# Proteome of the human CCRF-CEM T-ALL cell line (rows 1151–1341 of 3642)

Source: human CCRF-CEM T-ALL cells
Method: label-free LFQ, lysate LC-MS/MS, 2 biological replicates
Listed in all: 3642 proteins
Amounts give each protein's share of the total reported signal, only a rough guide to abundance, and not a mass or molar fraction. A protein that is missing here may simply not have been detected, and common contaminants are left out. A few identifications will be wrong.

Coatomer subunit zeta-1 (COPZ1): 93 ppm; U6 snRNA-associated Sm-like protein LSm4 (LSM4): 93 ppm; Protein unc-13 homolog D (UNC13D): 93 ppm; U4/U6 small nuclear ribonucleoprotein Prp31 (PRPF31): 93 ppm; Heterogeneous nuclear ribonucleoprotein H2 (HNRNPH2): 93 ppm; Oxysterol-binding protein 1 (OSBP/OSBP2): 93 ppm; Polyribonucleotide nucleotidyltransferase 1, mitochondrial (PNPT1): 93 ppm; Zinc phosphodiesterase ELAC protein 2 (ELAC2): 92 ppm; Plasma membrane calcium-transporting ATPase 4 (ATP2B4): 92 ppm; Structural maintenance of chromosomes flexible hinge domain-containing protein 1 (SMCHD1): 92 ppm; Integrin beta-1 (ITGB1): 92 ppm; Pleiotropic regulator 1 (PLRG1): 92 ppm; Protein phosphatase 1H (PPM1H): 92 ppm; Proteasome subunit beta type-5 (PSMB5): 92 ppm; Transmembrane protein 33 (TMEM33): 92 ppm.
NEDD8-conjugating enzyme Ubc12 (UBE2M): 92 ppm; Splicing factor 3A subunit 2 (SF3A2): 92 ppm; Thymidylate kinase (DTYMK): 92 ppm; Cytochrome c oxidase subunit 2 (MT-CO2): 92 ppm; Atlastin-3 (ATL3): 92 ppm; Coronin-1C (CORO1C/CORO6): 92 ppm; Cysteine--tRNA ligase, cytoplasmic (CARS1): 92 ppm; Ras-related protein Rab-2A (RAB2A): 91 ppm; WD repeat-containing protein 36 (WDR36): 91 ppm; Vesicle-fusing ATPase (NSF): 91 ppm; FAST kinase domain-containing protein 2, mitochondrial (FASTKD2): 91 ppm; Ribosomal protein eL22-like (RPL22L1): 91 ppm; Fatty acid CoA ligase Acsl3 (ACSL3): 91 ppm; BOS complex subunit NOMO2 (NOMO2/NOMO3): 91 ppm; SNW domain-containing protein 1 (SNW1): 91 ppm.
PC4 and SFRS1-interacting protein (PSIP1): 91 ppm; Dynein light chain roadblock-type 1 (DYNLRB1/DYNLRB2): 90 ppm; NADH-cytochrome b5 reductase 3 (CYB5R3): 90 ppm; MYG1 exonuclease (MYG1): 90 ppm; Protein 4.1 (EPB41): 90 ppm; Very long-chain specific acyl-CoA dehydrogenase, mitochondrial (ACADVL): 90 ppm; Ubiquitin-conjugating enzyme E2 D3 (UBE2D3): 90 ppm; U6 snRNA-associated Sm-like protein LSm6 (LSM6): 90 ppm; Mitochondrial carrier homolog 2 (MTCH2): 90 ppm; Glutamate-rich WD repeat-containing protein 1 (GRWD1): 90 ppm; Secretory carrier-associated membrane protein 3 (SCAMP3): 89 ppm; Osteoclast-stimulating factor 1 (OSTF1): 89 ppm; ATP synthase F(0) complex subunit g, mitochondrial (ATP5MG): 89 ppm; Protein kinase C and casein kinase substrate in neurons protein 2 (PACSIN2): 89 ppm; Double-stranded RNA-binding protein Staufen homolog 1 (STAU1): 89 ppm.
Splicing factor 3B subunit 4 (SF3B4): 88 ppm; GTP-binding protein 4 (GTPBP4): 88 ppm; Dihydrofolate reductase (DHFR/DHFR2): 88 ppm; NEDD8-activating enzyme E1 catalytic subunit (UBA3): 88 ppm; tRNA methyltransferase 10 homolog C (TRMT10C): 88 ppm; Exportin-7 (XPO7): 88 ppm; Guanine nucleotide-binding protein G(i) subunit alpha-3 (GNAI3/GNAO1/GNAT1/…): 88 ppm; BH3-interacting domain death agonist (BID): 88 ppm; Microtubule-associated protein RP/EB family member 2 (MAPRE2): 87 ppm; Putative E3 ubiquitin-protein ligase UBR7 (UBR7): 87 ppm; Tumor protein D54 (TPD52L2): 87 ppm; Activity-dependent neuroprotector homeobox protein (ADNP): 87 ppm; Ras GTPase-activating-like protein IQGAP2 (IQGAP2): 87 ppm; Protein S100-A4 (S100A4): 87 ppm; AP-1 complex subunit beta-1 (AP1B1): 87 ppm.
Eukaryotic initiation factor 4A-II (EIF4A2): 86 ppm; Vesicle-trafficking protein SEC22b (SEC22B): 86 ppm; Transportin-3 (TNPO3): 86 ppm; Clathrin interactor 1 (CLINT1): 86 ppm; Ubiquilin-4 (UBQLN4): 86 ppm; Ubiquitin carboxyl-terminal hydrolase 39 (USP39): 86 ppm; COP9 signalosome complex subunit 2 (COPS2): 86 ppm; Aflatoxin B1 aldehyde reductase member 2 (AKR7A2/AKR7L/AKR7A3): 86 ppm; Large neutral amino acids transporter small subunit 1 (SLC7A5/SLC7A7): 86 ppm; Nucleoporin SEH1 (SEH1L): 86 ppm; Ras-related protein Rab-21 (RAB21): 85 ppm; HBS1-like protein (HBS1L): 85 ppm; Double-strand-break repair protein rad21 homolog (RAD21/RAD21L1): 85 ppm; Mitochondrial import receptor subunit TOM22 homolog (TOMM22): 84 ppm; Enoyl-CoA hydratase, mitochondrial (ECHS1): 84 ppm.
Myeloid-derived growth factor (MYDGF): 84 ppm; Protein phosphatase 1 regulatory subunit 7 (PPP1R7): 84 ppm; Prefoldin subunit 1 (PFDN1): 84 ppm; Ubiquitin carboxyl-terminal hydrolase 10 (USP10): 83 ppm; CapZ-interacting protein (RCSD1): 83 ppm; Eukaryotic translation elongation factor 1 epsilon-1 (EEF1E1): 83 ppm; Cystatin-B (CSTB): 83 ppm; SH3 domain-containing kinase-binding protein 1 (SH3KBP1): 83 ppm; HEAT repeat-containing protein 1 (HEATR1): 83 ppm; PEST proteolytic signal-containing nuclear protein (PCNP): 83 ppm; Sideroflexin-1 (SFXN1): 83 ppm; B-cell lymphoma/leukemia 11B (BCL11B): 83 ppm; Protein LSM14 homolog A (LSM14A): 83 ppm; Cytoplasmic dynein 1 light intermediate chain 1 (DYNC1LI1): 83 ppm; BRCA2 and CDKN1A-interacting protein (BCCIP): 83 ppm.
H/ACA ribonucleoprotein complex subunit 2 (NHP2): 82 ppm; Nuclear receptor coactivator 5 (NCOA5): 82 ppm; Long-chain-fatty-acid--CoA ligase 4 (ACSL4): 82 ppm; 28 kDa heat- and acid-stable phosphoprotein (PDAP1): 82 ppm; Tyrosine-protein phosphatase non-receptor type 1 (PTPN1): 82 ppm; Probable ATP-dependent RNA helicase DDX47 (DDX47): 82 ppm; DNA polymerase alpha catalytic subunit (POLA1): 82 ppm; N-acetylneuraminate-9-phosphate synthase (NANS): 82 ppm; Methylated-DNA--protein-cysteine methyltransferase (MGMT): 82 ppm; Proteasome subunit beta type-6 (PSMB6): 82 ppm; Protein Red (IK): 82 ppm; BAG family molecular chaperone regulator 2 (BAG2): 82 ppm; Lymphoid-specific helicase (HELLS): 81 ppm; (E3-independent) E2 ubiquitin-conjugating enzyme (UBE2O): 81 ppm; Serine/threonine-protein phosphatase 2A 55 kDa regulatory subunit B alpha isoform (PPP2R2A/PPP2R2C/PPP2R2B): 81 ppm.
Pre-mRNA 3'-end-processing factor FIP1 (FIP1L1): 81 ppm; Cleavage stimulation factor subunit 1 (CSTF1): 81 ppm; PALM2-AKAP2 fusion protein (PALM2AKAP2): 81 ppm; Saccharopine dehydrogenase-like oxidoreductase (SCCPDH): 81 ppm; Ankyrin repeat and LEM domain-containing protein 2 (ANKLE2): 81 ppm; 3'(2'),5'-bisphosphate nucleotidase 1 (BPNT1): 81 ppm; DNA-directed RNA polymerases I, II, and III subunit RPABC3 (POLR2H): 80 ppm; DNA polymerase delta catalytic subunit (POLD1): 80 ppm; Lymphocyte cytosolic protein 2 (LCP2): 80 ppm; Transforming acidic coiled-coil-containing protein 3 (TACC3): 80 ppm; Malignant T-cell-amplified sequence 1 (MCTS1): 80 ppm; DnaJ homolog subfamily B member 11 (DNAJB11): 79 ppm; Kinesin-like protein KIF2C (KIF2C): 79 ppm; ATPase GET3 (GET3): 79 ppm; Pyridoxal phosphate homeostasis protein (PLPBP): 79 ppm.
Selenide, water dikinase 1 (SEPHS1): 79 ppm; Protein TFG (TFG): 79 ppm; Dihydrolipoyllysine-residue succinyltransferase component of 2-oxoglutarate dehydrogenase complex, mitochondrial (DLST): 79 ppm; Protein polybromo-1 (PBRM1): 79 ppm; Succinate--CoA ligase [ADP-forming] subunit beta, mitochondrial (SUCLA2): 79 ppm; Ribonuclease H2 subunit B (RNASEH2B): 79 ppm; Lymphokine-activated killer T-cell-originated protein kinase (PBK): 79 ppm; Glycylpeptide N-tetradecanoyltransferase 1 (NMT1): 78 ppm; Ubiquitin-like modifier-activating enzyme 5 (UBA5): 78 ppm; Serine/threonine-protein phosphatase 6 regulatory subunit 1 (PPP6R1): 78 ppm; Heterogeneous nuclear ribonucleoprotein L-like (HNRNPLL): 78 ppm; Vasodilator-stimulated phosphoprotein (VASP): 78 ppm; Ubiquitin-conjugating enzyme E2 T (UBE2T): 78 ppm; Polymerase delta-interacting protein 3 (POLDIP3): 77 ppm; UMP-CMP kinase (CMPK1): 77 ppm.
Constitutive coactivator of PPAR-gamma-like protein 1 (FAM120A/FAM120A2P): 77 ppm; Microtubule-associated protein 1A (MAP1A): 77 ppm; Ribonuclease H2 subunit C (RNASEH2C): 77 ppm; Tubulin-specific chaperone D (TBCD): 77 ppm; Glucosamine-6-phosphate deaminase 1 (GNPDA1): 77 ppm; Programmed cell death protein 10 (PDCD10): 77 ppm; NudC domain-containing protein 1 (NUDCD1): 77 ppm; Mitochondrial-processing peptidase subunit alpha (PMPCA): 77 ppm; Nucleoporin p54 (NUP54): 77 ppm; Mitochondrial proton/calcium exchanger protein (LETM1): 77 ppm; Peptidyl-prolyl cis-trans isomerase D (PPID): 77 ppm; COP9 signalosome complex subunit 1 (GPS1): 76 ppm; Dynamin-like GTPase OPA1, mitochondrial (OPA1): 76 ppm; Fanconi anemia group I protein (FANCI): 76 ppm; L-aminoadipate-semialdehyde dehydrogenase-phosphopantetheinyl transferase (AASDHPPT): 76 ppm.
Glyoxylate reductase/hydroxypyruvate reductase (GRHPR): 76 ppm; Ribosome biogenesis protein BOP1 (BOP1): 76 ppm; Splicing factor C9orf78 (C9orf78): 75 ppm; UDP-glucose:glycoprotein glucosyltransferase 1 (UGGT1/UGGT2): 75 ppm; Bystin (BYSL): 75 ppm; 2-oxoglutarate dehydrogenase complex component E1 (OGDH): 75 ppm; Nuclear RNA export factor 1 (NXF1): 75 ppm; DNA repair protein RAD50 (RAD50): 75 ppm; SWI/SNF complex subunit SMARCC2 (SMARCC2): 75 ppm; Telomeric repeat-binding factor 2-interacting protein 1 (TERF2IP): 74 ppm; Vacuolar protein sorting-associated protein VTA1 homolog (VTA1): 74 ppm; U2 small nuclear ribonucleoprotein B'' (SNRPB2): 74 ppm; 3-beta-hydroxysteroid-Delta(8),Delta(7)-isomerase (EBP): 74 ppm; Programmed cell death protein 6 (PDCD6): 74 ppm; Transcriptional repressor p66-alpha (GATAD2A): 74 ppm.
SWI/SNF-related matrix-associated actin-dependent regulator of chromatin subfamily D member 2 (SMARCD2): 74 ppm; SWI/SNF-related matrix-associated actin-dependent regulator of chromatin subfamily B member 1 (SMARCB1): 74 ppm; Cytochrome c oxidase subunit 6A1, mitochondrial (COX6A1): 74 ppm; Chromatin target of PRMT1 protein (CHTOP): 74 ppm; Translocation protein SEC63 homolog (SEC63): 73 ppm; CD2-associated protein (CD2AP): 73 ppm; Cyclin-dependent kinases regulatory subunit 1 (CKS1B): 73 ppm; ATP-dependent RNA helicase DDX50 (DDX50): 73 ppm; Periodic tryptophan protein 2 homolog (PWP2): 73 ppm; Serine/threonine-protein kinase PRP4 homolog (PRP4K): 73 ppm; Histone chaperone ASF1B (ASF1B): 73 ppm; Leukosialin (SPN): 73 ppm; Protein MIX23 (MIX23): 73 ppm; Glycogen phosphorylase, brain form (PYGB): 73 ppm; Nuclear pore complex protein Nup133 (NUP133): 73 ppm.
Proteasome assembly chaperone 1 (PSMG1): 72 ppm; Quinone oxidoreductase (CRYZ): 72 ppm; AP-1 complex subunit gamma-1 (AP1G1): 72 ppm; Sec1 family domain-containing protein 1 (SCFD1): 72 ppm; Kinesin-like protein KIF2A (KIF2A/KIF2B): 72 ppm; NEDD8-activating enzyme E1 regulatory subunit (NAE1): 72 ppm; Insulin-degrading enzyme (IDE): 71 ppm; NADH dehydrogenase [ubiquinone] 1 alpha subcomplex subunit 5 (NDUFA5): 71 ppm; DnaJ homolog subfamily C member 13 (DNAJC13): 71 ppm; CD99 antigen (CD99): 71 ppm; Serine/threonine-protein phosphatase 6 regulatory subunit 3 (PPP6R3): 71 ppm.